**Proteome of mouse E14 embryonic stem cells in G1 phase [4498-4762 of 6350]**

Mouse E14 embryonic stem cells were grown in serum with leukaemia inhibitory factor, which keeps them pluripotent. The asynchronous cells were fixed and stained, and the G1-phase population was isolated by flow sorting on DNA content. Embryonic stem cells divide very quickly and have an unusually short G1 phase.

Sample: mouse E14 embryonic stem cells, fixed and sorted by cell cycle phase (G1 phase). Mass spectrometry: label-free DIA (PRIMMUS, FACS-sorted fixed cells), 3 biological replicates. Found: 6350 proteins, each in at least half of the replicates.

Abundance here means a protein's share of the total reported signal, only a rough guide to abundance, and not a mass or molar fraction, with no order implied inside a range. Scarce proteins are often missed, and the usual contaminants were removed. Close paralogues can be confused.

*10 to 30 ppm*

| symbol | protein |
| --- | --- |
| Abhd12 | Lysophosphatidylserine lipase ABHD12 |
| Abhd14b | Putative protein-lysine deacylase ABHD14B |
| Acad10 | Acyl-CoA dehydrogenase family member 10 |
| Acyp1 | Acylphosphatase-1 |
| Adam10 | Disintegrin and metalloproteinase domain-containing protein 10 |
| Adat3 | Probable inactive tRNA-specific adenosine deaminase-like protein 3 |
| Adck1 | AarF domain-containing protein kinase 1 |
| Afg2b | ATPase family gene 2 protein homolog B |
| Aldh3a2 | Aldehyde dehydrogenase family 3 member A2 |
| Aldoc | Fructose-bisphosphate aldolase C |
| Amotl2 | Angiomotin-like protein 2 |
| Ano6 | Anoctamin-6 |
| Ap3m2 | AP-3 complex subunit mu-2 |
| Apip | Methylthioribulose-1-phosphate dehydratase |
| Arhgap21 | Rho GTPase-activating protein 21 |
| Arhgap30 | Rho GTPase-activating protein 30 |
| Arid4a | AT-rich interactive domain-containing protein 4A |
| Arl15 | ADP-ribosylation factor-like protein 15 |
| Asxl1 | Polycomb group protein ASXL1 |
| Atf2 | Cyclic AMP-dependent transcription factor ATF-2 |
| Atg13 | Autophagy-related protein 13 |
| Atp6ap1 | V-type proton ATPase subunit S1 |
| Bcl7b | B-cell CLL/lymphoma 7 protein family member B |
| Bcl9l | B-cell CLL/lymphoma 9-like protein |
| Bicra | BRD4-interacting chromatin-remodeling complex-associated protein |
| Bid | BH3-interacting domain death agonist |
| Blvra | Biliverdin reductase A |
| Brms1l | Breast cancer metastasis-suppressor 1-like protein |
| Calcoco2 | Calcium-binding and coiled-coil domain-containing protein 2 |
| Ccdc127 | Coiled-coil domain-containing protein 127 |
| Ccdc167 | Coiled-coil domain-containing protein 167 |
| Ccdc88a | Girdin |
| Ccdc97 | Coiled-coil domain-containing protein 97 |
| Ccnf | Cyclin-F |
| Cdc45 | Cell division control protein 45 homolog |
| Cdca7l | Cell division cycle-associated 7-like protein |
| Cdk5rap1 | Mitochondrial tRNA methylthiotransferase CDK5RAP1 |
| Cenpq | Centromere protein Q |
| Cep43 | Centrosomal protein 43 |
| Cep57 | Centrosomal protein of 57 kDa |
| Cers2 | Ceramide synthase 2 |
| Chmp6 | Charged multivesicular body protein 6 |
| Cir1 | Corepressor interacting with RBPJ 1 |
| Commd1 | COMM domain-containing protein 1 |
| Commd8 | COMM domain-containing protein 8 |
| Coq9 | Ubiquinone biosynthesis protein COQ9, mitochondrial |
| Coro7 | Coronin-7 |
| Cradd | Death domain-containing protein CRADD |
| Creld2 | Protein disulfide isomerase Creld2 |
| Csad | Cysteine sulfinic acid decarboxylase |
| Cttnbp2nl | CTTNBP2 N-terminal-like protein |
| Dab2 | Disabled homolog 2 |
| Ddt | D-dopachrome decarboxylase |
| Decr2 | Peroxisomal 2,4-dienoyl-CoA reductase [(3E)-enoyl-CoA-producing] |
| Dennd2b | DENN domain-containing protein 2B |
| Dennd4c | DENN domain-containing protein 4C |
| Derl2 | Derlin-2 |
| Dhx58 | ATP-dependent RNA helicase DHX58 |
| Dipk2a | Divergent protein kinase domain 2A |
| Donson | Protein downstream neighbor of Son |
| Dpysl3 | Dihydropyrimidinase-related protein 3 |
| Dus1l | tRNA-dihydrouridine(16/17) synthase [NAD(P)(+)]-like |
| Dync2h1 | Cytoplasmic dynein 2 heavy chain 1 |
| Dync2i2 | Cytoplasmic dynein 2 intermediate chain 2 |
| Eapp | E2F-associated phosphoprotein |
| Ears2 | Nondiscriminating glutamyl-tRNA synthetase EARS2, mitochondrial |
| Eef2kmt | Protein-lysine N-methyltransferase EEF2KMT |
| Eif2ak3 | Eukaryotic translation initiation factor 2-alpha kinase 3 |
| Enkd1 | Enkurin domain-containing protein 1 |
| Ephx1 | Epoxide hydrolase 1 |
| Epm2aip1 | EPM2A-interacting protein 1 |
| Ercc4 | DNA repair endonuclease XPF |
| Erg28 | Ergosterol biosynthetic protein 28 homolog |
| Exog | Nuclease EXOG, mitochondrial |
| Fam91a1 | Protein FAM91A1 |
| Fastkd2 | FAST kinase domain-containing protein 2, mitochondrial |
| Fbxl19 | F-box/LRR-repeat protein 19 |
| Fbxo11 | F-box only protein 11 |
| Fbxo42 | F-box only protein 42 |
| Fdft1 | Squalene synthase |
| Fdx2 | Ferredoxin-2, mitochondrial |
| Fem1aa | Protein fem-1 homolog A-A |
| Fhip2a | FHF complex subunit HOOK interacting protein 2A |
| Fig4 | Polyphosphoinositide phosphatase |
| Foxp4 | Forkhead box protein P4 |
| Foxred1 | FAD-dependent oxidoreductase domain-containing protein 1 |
| Frmd8 | FERM domain-containing protein 8 |
| Gcc1 | GRIP and coiled-coil domain-containing protein 1 |
| Gdpgp1 | GDP-D-glucose phosphorylase 1 |
| Ggps1 | Geranylgeranyl pyrophosphate synthase |
| Ggt1 | Glutathione hydrolase 1 proenzyme |
| Git2 | ARF GTPase-activating protein GIT2 |
| Glrx | Glutaredoxin-1 |
| Glrx5 | Glutaredoxin-related protein 5, mitochondrial |
| Gnpat | Dihydroxyacetone phosphate acyltransferase |
| Gpalpp1 | GPALPP motifs-containing protein 1 |
| Gpatch1 | G patch domain-containing protein 1 |
| Gpatch8 | G patch domain-containing protein 8 |
| Gpc4 | Glypican-4 |
| Grpel2 | GrpE protein homolog 2, mitochondrial |
| Gtpbp6 | Putative GTP-binding protein 6 |
| Hdac3 | Histone deacetylase 3 |
| Hibch | 3-hydroxyisobutyryl-CoA hydrolase, mitochondrial |
| Hic2 | Hypermethylated in cancer 2 protein |
| Hsd17b8 | (3R)-3-hydroxyacyl-CoA dehydrogenase |
| Hsdl1 | Inactive hydroxysteroid dehydrogenase-like protein 1 |
| Iah1 | Isoamyl acetate-hydrolyzing esterase 1 homolog |
| Ift20 | Intraflagellar transport protein 20 homolog |
| Igf1r | Insulin-like growth factor 1 receptor |
| Igsf8 | Immunoglobulin superfamily member 8 |
| Ing3 | Inhibitor of growth protein 3 |
| Ino80d | INO80 complex subunit D |
| Inpp5b | Type II inositol 1,4,5-trisphosphate 5-phosphatase |
| Iqcb1 | IQ calmodulin-binding motif-containing protein 1 |
| Itgav | Integrin alpha-V |
| Jund | Transcription factor JunD |
| Kdm6a | Lysine-specific demethylase 6A |
| Krt8 | Keratin, type II cytoskeletal 8 |
| Kyat3 | Kynurenine--oxoglutarate transaminase 3 |
| Lamb1 | Laminin subunit beta-1 |
| Lmtk2 | Serine/threonine-protein kinase LMTK2 |
| M1ap | Meiosis 1 arrest protein |
| Maged1 | Melanoma-associated antigen D1 |
| Map4k5 | Mitogen-activated protein kinase kinase kinase kinase 5 |
| Mapkap1 | Target of rapamycin complex 2 subunit MAPKAP1 |
| Mapt | Microtubule-associated protein tau |
| Mavs | Mitochondrial antiviral-signaling protein |
| Mcat | Malonyl-CoA-acyl carrier protein transacylase, mitochondrial |
| Mcu | Calcium uniporter protein, mitochondrial |
| Med12 | Mediator of RNA polymerase II transcription subunit 12 |
| Med21 | Mediator of RNA polymerase II transcription subunit 21 |
| Med27 | Mediator of RNA polymerase II transcription subunit 27 |
| Med30 | Mediator of RNA polymerase II transcription subunit 30 |
| Mindy1 | Ubiquitin carboxyl-terminal hydrolase MINDY-1 |
| Mink1 | Misshapen-like kinase 1 |
| Minpp1 | Multiple inositol polyphosphate phosphatase 1 |
| Mnd1 | Meiotic nuclear division protein 1 homolog |
| Mpc1 | Mitochondrial pyruvate carrier 1 |
| Mrpl42 | Large ribosomal subunit protein mL42 |
| Mrtfb | Myocardin-related transcription factor B |
| Mtcl3 | Microtubule cross-linking factor 3 |
| Mtfr1l | Mitochondrial fission regulator 1-like |
| Mtres1 | Mitochondrial transcription rescue factor 1 |
| Mvb12a | Multivesicular body subunit 12A |
| Mybl2 | Myb-related protein B |
| Mylk | Myosin light chain kinase, smooth muscle |
| Myo10 | Unconventional myosin-X |
| Nadk2 | NAD kinase 2, mitochondrial |
| Nbr1 | Next to BRCA1 gene 1 protein |
| Nfatc2 | Nuclear factor of activated T-cells, cytoplasmic 2 |
| Nfic | Nuclear factor 1 C-type |
| Nfkb2 | Nuclear factor NF-kappa-B p100 subunit |
| Nhlrc2 | NHL repeat-containing protein 2 |
| Nmnat1 | Nicotinamide/nicotinic acid mononucleotide adenylyltransferase 1 |
| Nrbf2 | Nuclear receptor-binding factor 2 |
| Nsun4 | 5-cytosine rRNA methyltransferase NSUN4 |
| Ntpcr | Cancer-related nucleoside-triphosphatase homolog |
| Numb | Protein numb homolog |
| Numbl | Numb-like protein |
| Paip2b | Polyadenylate-binding protein-interacting protein 2B |
| Palld | Palladin |
| Pank2 | Pantothenate kinase 2, mitochondrial |
| Pank4 | 4'-phosphopantetheine phosphatase |
| Paox | Peroxisomal N(1)-acetyl-spermine/spermidine oxidase |
| Patz1 | POZ (BTB) and AT hook-containing zinc finger 1 |
| Paxip1 | PAX-interacting protein 1 |
| Pccb | Propionyl-CoA carboxylase beta chain, mitochondrial |
| Pdp2 | [Pyruvate dehydrogenase [acetyl-transferring]]-phosphatase 2, mitochondrial |
| Pdxp | Chronophin |
| Pex3 | Peroxisomal biogenesis factor 3 |
| Pgs1 | CDP-diacylglycerol--glycerol-3-phosphate 3-phosphatidyltransferase, mitochondrial |
| Phldb1 | Pleckstrin homology-like domain family B member 1 |
| Phpt1 | 14 kDa phosphohistidine phosphatase |
| Phrf1 | PHD and RING finger domain-containing protein 1 |
| Pigo | GPI ethanolamine phosphate transferase 3, catalytic subunit |
| Pikfyve | 1-phosphatidylinositol 3-phosphate 5-kinase |
| Pkp4 | Plakophilin-4 |
| Plaat3 | Phospholipase A and acyltransferase 3 |
| Plbd2 | Putative phospholipase B-like 2 |
| Plekhg5 | Pleckstrin homology domain-containing family G member 5 |
| Plod2 | Procollagen-lysine,2-oxoglutarate 5-dioxygenase 2 |
| Plxna1 | Plexin-A1 |
| Pofut1 | GDP-fucose protein O-fucosyltransferase 1 |
| Polr3d | DNA-directed RNA polymerase III subunit RPC4 |
| Ppfibp1 | Liprin-beta-1 |
| Ppp1r13l | RelA-associated inhibitor |
| Ppp1r14b | Protein phosphatase 1 regulatory subunit 14B |
| Ppp1r9b | Neurabin-2 |
| Prkdc | DNA-dependent protein kinase catalytic subunit |
| Prmt6 | Protein arginine N-methyltransferase 6 |
| Prxl2b | Prostamide/prostaglandin F synthase |
| Ptgfrn | Prostaglandin F2 receptor negative regulator |
| Qrsl1 | Glutamyl-tRNA(Gln) amidotransferase subunit A, mitochondrial |
| Rab24 | Ras-related protein Rab-24 |
| Rabgap1 | Rab GTPase-activating protein 1 |
| Rad54l2 | Helicase ARIP4 |
| Rapgef2 | Rap guanine nucleotide exchange factor 2 |
| Rasa4 | Ras GTPase-activating protein 4 |
| Rictor | Rapamycin-insensitive companion of mTOR |
| Rimoc1 | RAB7A-interacting MON1-CCZ1 complex subunit 1 |
| Ring1 | E3 ubiquitin-protein ligase RING1 |
| Rnaset2a/Rnaset2b | Ribonuclease T2-A |
| Rps6ka3 | Ribosomal protein S6 kinase alpha-3 |
| Rreb1 | Ras-responsive element-binding protein 1 |
| Rufy1 | RUN and FYVE domain-containing protein 1 |
| Septin6 | Septin-6 |
| Sgsm3 | Small G protein signaling modulator 3 |
| Sil1 | Nucleotide exchange factor SIL1 |
| Sin3b | Paired amphipathic helix protein Sin3b |
| Sipa1 | Signal-induced proliferation-associated protein 1 |
| Sipa1l2 | Signal-induced proliferation-associated 1-like protein 2 |
| Slc12a9 | Solute carrier family 12 member 9 |
| Slc25a22 | Mitochondrial glutamate carrier 1 |
| Slc27a3 | Long-chain fatty acid transport protein 3 |
| Slc38a2 | Sodium-coupled neutral amino acid symporter 2 |
| Slmap | Sarcolemmal membrane-associated protein |
| Smad1 | Mothers against decapentaplegic homolog 1 |
| Smg6 | Telomerase-binding protein EST1A |
| Smyd2 | N-lysine methyltransferase SMYD2 |
| Specc1 | Cytospin-B |
| Spg21 | Maspardin |
| Steep1 | STING ER exit protein |
| Syap1 | Synapse-associated protein 1 |
| Taok3 | Serine/threonine-protein kinase TAO3 |
| Telo2 | Telomere length regulation protein TEL2 homolog |
| Tex30 | Testis-expressed protein 30 |
| Tm7sf3 | Transmembrane 7 superfamily member 3 |
| Tmem115 | Transmembrane protein 115 |
| Tnip1 | TNFAIP3-interacting protein 1 |
| Top2b | DNA topoisomerase 2-beta |
| Tp53 | Cellular tumor antigen p53 |
| Tp53rkb | EKC/KEOPS complex subunit Tp53rkb |
| Tprn | Taperin |
| Trappc6b | Trafficking protein particle complex subunit 6B |
| Trim35 | E3 ubiquitin-protein ligase TRIM35 |
| Trim6 | Tripartite motif-containing protein 6 |
| Trmt1l | tRNA (guanine(27)-N(2))-dimethyltransferase |
| Ttc33 | Tetratricopeptide repeat protein 33 |
| Twnk | Twinkle mtDNA helicase |
| Txndc15 | Thioredoxin domain-containing protein 15 |
| Tyw3 | tRNA wybutosine-synthesizing protein 3 homolog |
| Uaca | Uveal autoantigen with coiled-coil domains and ankyrin repeats |
| Ubac1 | Ubiquitin-associated domain-containing protein 1 |
| Ubn2 | Ubinuclein-2 |
| Ubxn6 | UBX domain-containing protein 6 |
| Uqcc2 | Ubiquinol-cytochrome c reductase complex assembly factor 2 |
| Usp38 | Ubiquitin carboxyl-terminal hydrolase 38 |
| Utp14b | U3 small nucleolar RNA-associated protein 14 homolog B |
| Utp23 | rRNA-processing protein UTP23 homolog |
| Vamp8 | Vesicle-associated membrane protein 8 |
| Vmp1 | Vacuole membrane protein 1 |
| Wasf1 | Actin-binding protein WASF1 |
| Wdr45 | WD repeat domain phosphoinositide-interacting protein 4 |
| Yipf4 | Protein YIPF4 |
| Yju2 | Splicing factor YJU2 |
| Ypel5 | Protein yippee-like 5 |
| Zcchc7 | Zinc finger CCHC domain-containing protein 7 |
| Znf280c | Zinc finger protein 280C |
| Znf451 | E3 SUMO-protein ligase ZNF451 |
| Znf516 | Zinc finger protein 516 |
| Znf518b | Zinc finger protein 518B |
| Zscan21 | Zinc finger and SCAN domain-containing protein 21 |
| Zyg11b | Protein zyg-11 homolog B |
| Zyx | Zyxin |
| Zzef1 | Zinc finger ZZ-type and EF-hand domain-containing protein 1 |